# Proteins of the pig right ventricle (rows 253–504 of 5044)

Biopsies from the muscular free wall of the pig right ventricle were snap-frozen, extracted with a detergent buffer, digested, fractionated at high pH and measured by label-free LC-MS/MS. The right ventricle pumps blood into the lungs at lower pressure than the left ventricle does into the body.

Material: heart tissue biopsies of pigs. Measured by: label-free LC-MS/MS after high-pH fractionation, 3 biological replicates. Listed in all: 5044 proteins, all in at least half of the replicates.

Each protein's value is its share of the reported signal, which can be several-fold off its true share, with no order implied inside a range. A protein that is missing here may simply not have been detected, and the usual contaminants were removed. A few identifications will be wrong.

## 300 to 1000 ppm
Gene,Protein id,Name
AASS,ENSSSCP00000017598,aminoadipate-semialdehyde synthase
ABHD11,ENSSSCP00000008239,abhydrolase domain containing 11
ACOT13,ENSSSCP00000001164,acyl-CoA thioesterase 13
ACSF2,ENSSSCP00000018615,acyl-CoA synthetase family member 2
ACSS3,ENSSSCP00000001005,acyl-CoA synthetase short-chain family member 3
ACTN4,ENSSSCP00000003207,Uncharacterized protein
ADH5,ENSSSCP00000009795,"alcohol dehydrogenase 5 (class III), chi polypeptide"
AFG3L2,ENSSSCP00000025028,AFG3-like AAA ATPase 2
ALDH5A1,ENSSSCP00000001161,"aldehyde dehydrogenase 5 family, member A1"
ALDH7A1,ENSSSCP00000015155,"aldehyde dehydrogenase 7 family, member A1"
ANXA1,ENSSSCP00000005658,annexin A1
ANXA11,ENSSSCP00000011017,Annexin
ATM,ENSSSCP00000019250,Serine-protein kinase ATM
ATP1B1,P05027,Sodium/potassium-transporting ATPase subunit beta-1
ATP5D,ENSSSCP00000014280,"ATP synthase, H+ transporting, mitochondrial F1 complex, delta subunit"
ATP5E,ENSSSCP00000008032,"Sus scrofa ATP synthase, H+ transporting, mitochondrial F1 complex, epsilon subunit (ATP5E), nuclear gene encoding mitochondrial protein, mRNA."
ATP5MF,Q95339,"ATP synthase F(0) complex subunit f, mitochondrial"
BCAM,ENSSSCP00000020698,basal cell adhesion molecule (Lutheran blood group)
BCAT2,ENSSSCP00000003397,"Branched-chain-amino-acid aminotransferase, mitochondrial"
BCS1L,ENSSSCP00000022842,BC1 (ubiquinol-cytochrome c reductase) synthesis-like
BRP44,ENSSSCP00000006721,mitochondrial pyruvate carrier 2
C19orf70,ENSSSCP00000014371,chromosome 19 open reading frame 70
C4A,ENSSSCP00000001528,"Sus scrofa complement C4 (C4), mRNA."
CACYBP,ENSSSCP00000016440,calcyclin binding protein
CALD1,ENSSSCP00000019501,caldesmon 1
CALM3,ENSSSCP00000028062,"Sus scrofa calmodulin 3 (CALM3), mRNA."
CALU,ENSSSCP00000017566,calumenin
CANX,ENSSSCP00000014907,calnexin
CAPZA2,ENSSSCP00000017617,"Sus scrofa capping protein (actin filament) muscle Z-line, alpha 2 (CAPZA2), mRNA."
CAPZB,ENSSSCP00000003793,"Sus scrofa capping protein (actin filament) muscle Z-line, beta (CAPZB), mRNA."
CAT,ENSSSCP00000014135,catalase
CAV1,ENSSSCP00000017622,"Sus scrofa caveolin 1, caveolae protein, 22kDa (CAV1), mRNA."
CCT3,ENSSSCP00000006914,"chaperonin containing TCP1, subunit 3 (gamma)"
CCT4,ENSSSCP00000008941,"chaperonin containing TCP1, subunit 4 (delta)"
CCT5,ENSSSCP00000026564,"chaperonin containing TCP1, subunit 5 (epsilon)"
CCT6A,ENSSSCP00000008274,Uncharacterized protein
CCT7,ENSSSCP00000008865,"chaperonin containing TCP1, subunit 7 (eta)"
CCT8,ENSSSCP00000021676,"chaperonin containing TCP1, subunit 8 (theta)"
CD36,ENSSSCP00000016332,"Sus scrofa CD36 molecule (thrombospondin receptor) (CD36), mRNA."
CDH2,ENSSSCP00000004030,"cadherin 2, type 1, N-cadherin (neuronal)"
CES1,ENSSSCP00000003045,"Sus scrofa carboxylesterase 1 (CES1), mRNA."
CFB,ENSSSCP00000001522,"Sus scrofa complement factor B (CFB), mRNA."
CHCHD3,ENSSSCP00000017531,coiled-coil-helix-coiled-coil-helix domain containing 3
CLTC,ENSSSCP00000018720,clathrin heavy chain 1
COL6A2,ENSSSCP00000026262,Uncharacterized protein
COMT,ENSSSCP00000010805,catechol-O-methyltransferase
COQ6,ENSSSCP00000002553,coenzyme Q6 monooxygenase
COQ8A,ENSSSCP00000011579,aarF domain containing kinase 3
COX2,ENSSSCP00000019138,Cytochrome c oxidase subunit 2
COX7A1,ENSSSCP00000020706,"Sus scrofa cytochrome c oxidase polypeptide VIIa-muscle/heart (COX7A1), nuclear gene encoding mitochondrial protein, mRNA."
COX7C,ENSSSCP00000015039,"Sus scrofa cytochrome c oxidase subunit VIIc (COX7C), nuclear gene encoding mitochondrial protein, mRNA."
CPT2,ENSSSCP00000004167,carnitine palmitoyltransferase 2
CTNNA1,ENSSSCP00000015253,"catenin (cadherin-associated protein), alpha 1, 102kDa"
CTNNB1,ENSSSCP00000012019,"Sus scrofa catenin (cadherin-associated protein), beta 1, 88kDa (CTNNB1), mRNA."
CYB5A,ENSSSCP00000005246,"Sus scrofa cytochrome b5 type A (microsomal) (CYB5A), mRNA."
CYB5R1,ENSSSCP00000011654,cytochrome b5 reductase 1
CYB5R3,ENSSSCP00000000040,cytochrome b5 reductase 3
DAG1,ENSSSCP00000021948,dystroglycan 1 (dystrophin-associated glycoprotein 1)
DBI,ENSSSCP00000021888,"Sus scrofa diazepam binding inhibitor (GABA receptor modulator, acyl-CoA binding protein) (DBI), mRNA."
DBT,ENSSSCP00000007320,dihydrolipoamide branched chain transacylase E2
DCN,ENSSSCP00000000977,"Sus scrofa decorin (DCN), mRNA."
DCTN1,ENSSSCP00000008833,dynactin 1
DDX17,ENSSSCP00000000108,DEAD (Asp-Glu-Ala-Asp) box helicase 17
DDX39B,Q29024,Spliceosome RNA helicase DDX39B
DMD,ENSSSCP00000030238,"Sus scrofa dystrophin (DMD), mRNA."
DNAJA4,ENSSSCP00000001916,"Sus scrofa DnaJ (Hsp40) homolog, subfamily A, member 4 (DNAJA4), mRNA."
DNASE1L2,ENSSSCP00000024948,enoyl-CoA delta isomerase 1
ECH1,ENSSSCP00000024254,"delta(3,5)-Delta(2,4)-dienoyl-CoA isomerase, mitochondrial"
ECI2,ENSSSCP00000001070,enoyl-CoA delta isomerase 2
EEF1D,ENSSSCP00000027251,Uncharacterized protein
EEF1G,ENSSSCP00000013894,Elongation factor 1-gamma
EHD1,ENSSSCP00000013842,EH-domain containing 1
EIF4H,ENSSSCP00000026669,eukaryotic translation initiation factor 4H
ELOB,ENSSSCP00000008610,"transcription elongation factor B (SIII), polypeptide 2 (18kDa, elongin B)"
ENSSSCG00000000047,ENSSSCP00000000052,NADH dehydrogenase [ubiquinone] 1 alpha subcomplex subunit 6
ENSSSCG00000000071,ENSSSCP00000000076,suppression of tumorigenicity 13 (colon carcinoma) (Hsp70 interacting protein)
ENSSSCG00000000905,ENSSSCP00000000968,"NADH dehydrogenase (ubiquinone) 1 alpha subcomplex, 12"
ENSSSCG00000000908,ENSSSCP00000000971,ubiquitin-conjugating enzyme E2N
ENSSSCG00000002550,ENSSSCP00000002761,chromosome 14 open reading frame 2
ENSSSCG00000003007,ENSSSCP00000003258,Uncharacterized protein
ENSSSCG00000003930,ENSSSCP00000004246,ribosomal protein S8
ENSSSCG00000008120,ENSSSCP00000008670,Uncharacterized protein
ENSSSCG00000008309,ENSSSCP00000008871,"sepiapterin reductase (7,8-dihydrobiopterin:NADP+ oxidoreductase)"
ENSSSCG00000008409,ENSSSCP00000008974,Uncharacterized protein
ENSSSCG00000011266,ENSSSCP00000012012,Uncharacterized protein
ENSSSCG00000011343,ENSSSCP00000012096,microtubule-associated protein 4
ENSSSCG00000012459,ENSSSCP00000029378,apolipoprotein O-like
ENSSSCG00000013596,ENSSSCP00000014449,Uncharacterized protein
ENSSSCG00000014371,ENSSSCP00000015288,NADH dehydrogenase [ubiquinone] 1 alpha subcomplex subunit 2
ENSSSCG00000016466,ENSSSCP00000017448,glutathione S-transferase kappa 1
ENSSSCG00000016607,ENSSSCP00000017591,"NADH dehydrogenase (ubiquinone) 1 alpha subcomplex, 5"
ENSSSCG00000016881,ENSSSCP00000017889,"ATP synthase, H+ transporting, mitochondrial Fo complex, subunit d"
ENSSSCG00000016998,ENSSSCP00000027846,"nucleophosmin (nucleolar phosphoprotein B23, numatrin)"
ENSSSCG00000017090,ENSSSCP00000018106,Annexin
ENSSSCG00000017807,ENSSSCP00000018866,glyoxalase domain containing 4
ENSSSCG00000017939,ENSSSCP00000019005,
ENSSSCG00000020750,ENSSSCP00000019832,Uncharacterized protein
ENSSSCG00000021091,ENSSSCP00000019623,
ENSSSCG00000022357,ENSSSCP00000028049,ribosomal protein S27a
ENSSSCG00000022645,ENSSSCP00000020093,"H2A histone family, member X"
ENSSSCG00000023361,ENSSSCP00000026277,mitochondrial ribosomal protein S36
ENSSSCG00000023595,ENSSSCP00000027309,adenylate kinase 3
ENSSSCG00000024355,ENSSSCP00000027076,adenylate kinase 2
ENSSSCG00000025567,ENSSSCP00000024567,Fascin
ENSSSCG00000025688,ENSSSCP00000027554,cytochrome c oxidase subunit VIa polypeptide 2
ENSSSCG00000026127,ENSSSCP00000025450,Uncharacterized protein
ENSSSCG00000026807,ENSSSCP00000026137,"NADH dehydrogenase (ubiquinone) 1 beta subcomplex, 4, 15kDa"
ENSSSCG00000027344,ENSSSCP00000019348,
ENSSSCG00000027353,ENSSSCP00000019211,ribosomal protein S7
ENSSSCG00000027879,ENSSSCP00000027553,
ENSSSCG00000028448,ENSSSCP00000027517,leucine aminopeptidase 3
ENSSSCG00000028729,ENSSSCP00000027849,
ENSSSCG00000029251,ENSSSCP00000020164,Uncharacterized protein
ENSSSCG00000029546,ENSSSCP00000021116,Uncharacterized protein
ENSSSCG00000029589,ENSSSCP00000027950,
ENSSSCG00000029732,ENSSSCP00000026706,Uncharacterized protein
ENSSSCG00000030298,ENSSSCP00000025817,Uncharacterized protein
ENSSSCG00000030371,ENSSSCP00000002695,Uncharacterized protein
ENSSSCP00000017650,ENSSSCP00000017650,septin 7
EPB41L3,ENSSSCP00000003993,erythrocyte membrane protein band 4.1-like 3
EPRS,ENSSSCP00000011535,glutamyl-prolyl-tRNA synthetase
ESD,ENSSSCP00000010038,"Sus scrofa esterase D (ESD), mRNA."
EZR,ENSSSCP00000004385,ezrin
FAM162A,ENSSSCP00000024546,"family with sequence similarity 162, member A"
FERMT2,ENSSSCP00000005419,fermitin family member 2
FGA,ENSSSCP00000009602,Fibrinogen alpha chain
FHL1,ENSSSCP00000013501,"Sus scrofa four and a half LIM domains 1 protein, isoform C (FHL1C), mRNA."
FKBP3,ENSSSCP00000026583,
GLO1,ENSSSCP00000022159,glyoxalase I
GNB1,ENSSSCP00000027098,Uncharacterized protein
GPD2,ENSSSCP00000016821,Uncharacterized protein
GPT,ENSSSCP00000006308,Alanine aminotransferase 1
GSTP1,ENSSSCP00000013714,Uncharacterized protein
GSTZ1,ENSSSCP00000030279,glutathione S-transferase zeta 1
GYG1,ENSSSCP00000012468,glycogenin 1
GYS1,ENSSSCP00000003419,"Sus scrofa glycogen synthase 1 (muscle) (GYS1), mRNA."
H-FABP,ENSSSCP00000003898,Fatty acid-binding protein
HIBADH,ENSSSCP00000017685,
HMGCL,ENSSSCP00000023921,3-hydroxymethyl-3-methylglutaryl-CoA lyase
HNRNPA1L2,ENSSSCP00000000304,"Sus scrofa heterogeneous nuclear ribonucleoprotein A1 (HNRNPA1), mRNA."
HNRNPM,ENSSSCP00000014455,heterogeneous nuclear ribonucleoprotein M
HNRNPU,ENSSSCP00000011596,heterogeneous nuclear ribonucleoprotein U (scaffold attachment factor A)
HRG,ENSSSCP00000012572,histidine-rich glycoprotein
HSP90AA1,ENSSSCP00000002743,
HSPA4,ENSSSCP00000015203,heat shock 70kDa protein 4
HSPB2,ENSSSCP00000015950,Uncharacterized protein
HSPG2,ENSSSCP00000003814,Uncharacterized protein
IARS2,ENSSSCP00000011538,Uncharacterized protein
IDH1,ENSSSCP00000022058,"isocitrate dehydrogenase 1 (NADP+), soluble"
ILK,ENSSSCP00000020640,integrin-linked kinase
ISOC2,ENSSSCP00000003568,isochorismatase domain containing 2
ITGB1,ENSSSCP00000011838,"integrin, beta 1 (fibronectin receptor, beta polypeptide, antigen CD29 includes MDF2, MSK12)"
ITIH4,ENSSSCP00000012206,"inter-alpha-trypsin inhibitor heavy chain family, member 4"
KIF5B,ENSSSCP00000011761,Uncharacterized protein
KPNB1,ENSSSCP00000018562,karyopherin (importin) beta 1
KTN1,ENSSSCP00000005439,kinectin 1 (kinesin receptor)
LAMB1,ENSSSCP00000016375,"laminin, beta 1"
LAP3,P28839,Cytosol aminopeptidase
LETM1,ENSSSCP00000030822,leucine zipper-EF-hand containing transmembrane protein 1
LGALS1,ENSSSCP00000000129,"lectin, galactoside-binding, soluble, 1"
LMNB1,ENSSSCP00000015156,lamin B1
LOC396903,ENSSSCP00000019055,"myosin, heavy chain 10, non-muscle"
LOC654323,ENSSSCP00000007654,
LOC733605,ENSSSCP00000011737,"Sus scrofa NADH dehydrogenase 1 beta subcomplex 6 (LOC733605), mRNA."
LUM,ENSSSCP00000000978,lumican
MACROD1,ENSSSCP00000013870,"Sus scrofa MACRO domain containing 1 (MACROD1), mRNA."
ME3,ENSSSCP00000015839,"malic enzyme 3, NADP(+)-dependent, mitochondrial"
MLIP,ENSSSCP00000001615,
MT-ATP8,Q35914,ATP synthase F(0) complex subunit 8
MVP,ENSSSCP00000026257,major vault protein
MYL5,ENSSSCP00000020804,"myosin, light chain 5, regulatory"
MYL6,ENSSSCP00000000411,"Sus scrofa myosin, light chain 6, alkali, smooth muscle and non-muscle (MYL6), mRNA."
NACA,ENSSSCP00000021133,Uncharacterized protein
NDRG2,ENSSSCP00000022825,NDRG family member 2
NDUFA10,ENSSSCP00000017323,"NADH dehydrogenase (ubiquinone) 1 alpha subcomplex, 10, 42kDa"
NDUFA13,ENSSSCP00000014816,Uncharacterized protein
NDUFB9,ENSSSCP00000006384,"NADH dehydrogenase (ubiquinone) 1 beta subcomplex, 9, 22kDa"
NDUFC2,ENSSSCP00000027775,NADH dehydrogenase [ubiquinone] 1 subunit C2
NDUFS2,ENSSSCP00000006777,"NADH dehydrogenase (ubiquinone) Fe-S protein 2, 49kDa (NADH-coenzyme Q reductase)"
NDUFS5,ENSSSCP00000003958,"NADH dehydrogenase (ubiquinone) Fe-S protein 5, 15kDa (NADH-coenzyme Q reductase)"
NDUFS6,ENSSSCP00000018131,"NADH dehydrogenase (ubiquinone) Fe-S protein 6, 13kDa (NADH-coenzyme Q reductase)"
NDUFV3,ENSSSCP00000026803,"NADH dehydrogenase (ubiquinone) flavoprotein 3, 10kDa"
NEXN,ENSSSCP00000004076,nexilin (F actin binding protein)
NHLRC2,ENSSSCP00000011342,NHL repeat-containing protein 2
NIPSNAP3B,ENSSSCP00000005819,nipsnap homolog 3B (C. elegans)
NONO,ENSSSCP00000027184,Uncharacterized protein
NPEPPS,ENSSSCP00000018561,aminopeptidase puromycin sensitive
NT5C1A,ENSSSCP00000003967,"5-nucleotidase, cytosolic IA"
OBSCN,ENSSSCP00000020564,
OPA1,ENSSSCP00000012593,optic atrophy 1 (autosomal dominant)
PABPC4,ENSSSCP00000003965,"poly(A) binding protein, cytoplasmic 4 (inducible form)"
PACSIN3,ENSSSCP00000014072,Uncharacterized protein
PCBP1,ENSSSCP00000022410,poly(rC) binding protein 1
PCMT1,ENSSSCP00000004436,"Sus scrofa protein-L-isoaspartate (D-aspartate) O-methyltransferase (PCMT1), mRNA."
PDCD6IP,ENSSSCP00000011985,programmed cell death 6 interacting protein
PDIA4,ENSSSCP00000016385,"protein disulfide isomerase family A, member 4"
PDIA6,ENSSSCP00000009202,"Sus scrofa protein disulfide isomerase family A, member 6 (PDIA6), mRNA."
PFKL,ENSSSCP00000022897,"phosphofructokinase, liver"
PGM5,ENSSSCP00000005635,
PLG,ENSSSCP00000004364,plasminogen
PPIF,ENSSSCP00000011016,Peptidyl-prolyl cis-trans isomerase
PPP2R1A,ENSSSCP00000024131,"Sus scrofa protein phosphatase 2, regulatory subunit A, alpha (PPP2R1A), mRNA."
PRDX1,ENSSSCP00000004229,peroxiredoxin 1
PRELP,ENSSSCP00000016194,proline/arginine-rich end leucine-rich repeat protein
PRKACA,ENSSSCP00000014641,"protein kinase, cAMP-dependent, catalytic, alpha"
PRKAR1A,ENSSSCP00000018286,"protein kinase, cAMP-dependent, regulatory, type I, alpha"
PSMA1,ENSSSCP00000014233,Proteasome subunit alpha type
PSMC3,ENSSSCP00000014067,"proteasome (prosome, macropain) 26S subunit, ATPase, 3"
PSME1,ENSSSCP00000002192,"Sus scrofa proteasome (prosome, macropain) activator subunit 1 (PA28 alpha) (PSME1), mRNA."
PYGL,ENSSSCP00000005402,"phosphorylase, glycogen, liver"
PZP,ENSSSCP00000026195,Uncharacterized protein
QDPR,ENSSSCP00000024691,quinoid dihydropteridine reductase
RAN,ENSSSCP00000010408,GTP-binding nuclear protein Ran
RDX,ENSSSCP00000015937,radixin
RMDN1,ENSSSCP00000006546,regulator of microtubule dynamics 1
RPL15,ENSSSCP00000024447,ribosomal protein L15
RPL18,ENSSSCP00000019602,60S ribosomal protein L18
RPL4,ENSSSCP00000005322,ribosomal protein L4
RPL5,ENSSSCP00000007354,"Sus scrofa ribosomal protein L5 (RPL5), mRNA."
RPL6,ENSSSCP00000020107,"Sus scrofa ribosomal protein L6 (RPL6), mRNA."
RPL7,ENSSSCP00000006593,ribosomal protein L7
RPL7A,ENSSSCP00000028140,ribosomal protein L7a
RPL8,ENSSSCP00000020790,ribosomal protein L8
RPLP2,ENSSSCP00000013652,60S acidic ribosomal protein P2
RPS19,ENSSSCP00000003296,Uncharacterized protein
RPS3A,ENSSSCP00000009623,
RPS4X,ENSSSCP00000013201,"Sus scrofa ribosomal protein S4 (RPS4), mRNA."
RPS9,ENSSSCP00000022609,ribosomal protein S9
RTCB,ENSSSCP00000000165,"RNA 2,3-cyclic phosphate and 5-OH ligase"
SELENBP1,ENSSSCP00000007063,selenium binding protein 1
SERBP1,ENSSSCP00000004109,SERPINE1 mRNA binding protein 1
SERPINA1,ENSSSCP00000002681,"serpin peptidase inhibitor, clade A (alpha-1 antiproteinase, antitrypsin), member 1"
SERPINA3-2,ENSSSCP00000002696,"Sus scrofa alpha-1-antichymotrypsin 2 (SERPINA3-2), mRNA."
SERPINB2,ENSSSCP00000005261,"serpin peptidase inhibitor, clade B (ovalbumin), member 2"
SERPINC1,ENSSSCP00000016426,"serpin peptidase inhibitor, clade C (antithrombin), member 1"
SNRPD3,ENSSSCP00000010731,small nuclear ribonucleoprotein D3 polypeptide 18kDa
SNTA1,ENSSSCP00000007737,"syntrophin, alpha 1"
SPTB,ENSSSCP00000002471,"spectrin, beta, erythrocytic"
STIP1,ENSSSCP00000025642,
TAGLN,ENSSSCP00000015997,transgelin
TCP1,ENSSSCP00000004374,t-complex 1
TIMM44,ENSSSCP00000014442,translocase of inner mitochondrial membrane 44 homolog (yeast)
TKT,ENSSSCP00000026108,"Sus scrofa transketolase (TKT), mRNA."
TPM3,ENSSSCP00000006990,"Sus scrofa tropomyosin 3 (TPM3), mRNA."
TPM4,P67937,Tropomyosin alpha-4 chain
TST,ENSSSCP00000000137,thiosulfate sulfurtransferase (rhodanese)
TUBA1B,Q2XVP4,Tubulin alpha-1B chain
UQCRQ,ENSSSCP00000015200,"ubiquinol-cytochrome c reductase, complex III subunit VII, 9.5kDa"
VAPB,ENSSSCP00000008012,"Sus scrofa VAMP (vesicle-associated membrane protein)-associated protein B and C (VAPB), mRNA."
YWHAB,ENSSSCP00000007864,"tyrosine 3-monooxygenase/tryptophan 5-monooxygenase activation protein, beta"
YWHAG,ENSSSCP00000008214,"tyrosine 3-monooxygenase/tryptophan 5-monooxygenase activation protein, gamma"
YWHAH,ENSSSCP00000010705,"tyrosine 3-monooxygenase/tryptophan 5-monooxygenase activation protein, eta"